== GLYMA_02G156800, Lectin_legB domain-containing protein in Glycine max ==

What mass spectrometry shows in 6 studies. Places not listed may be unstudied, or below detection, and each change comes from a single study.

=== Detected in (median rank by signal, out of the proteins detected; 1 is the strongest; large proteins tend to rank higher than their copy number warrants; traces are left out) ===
• leaf (Glycine max with Tetranychus urticae) — no. 12 of 840 (1 study)
• leaf — no. 130 of 1900 (3 studies, 7 to 2900)
• root — no. 820 of 5500 (1 study)
• radicle — no. 1600 of 3100 (1 study)

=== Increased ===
• low phosphate vs high phosphate, in first trifoliate leaves of soybean (Williams 82) seedlings grown hydroponically: 46-fold (n=3)